## Alanyllysine

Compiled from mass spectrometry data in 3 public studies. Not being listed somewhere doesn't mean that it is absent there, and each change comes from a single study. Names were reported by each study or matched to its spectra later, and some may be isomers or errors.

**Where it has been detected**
- skeletal muscle (Bos taurus): 1 study
- stomach contents (Mus musculus): 1 study
- proximal small intestine contents (Mus musculus): 1 study
- mid small intestine contents (Mus musculus): 1 study
- distal small intestine contents (Mus musculus): 1 study
- cecal contents (Mus musculus): 1 study
- colon contents (Mus musculus): 1 study
- rumen fluid (Ovis aries): 1 study

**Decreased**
- amoxicillin vs vehicle — luminal contents of the cecum of C57BL/6 mice — 23× (n=6)
- amoxicillin vs vehicle — luminal contents of the colon of C57BL/6 mice — 6.8× (n=5)
- amoxicillin vs vehicle — luminal contents of the distal small intestine of C57BL/6 mice — 1.8× (n=6)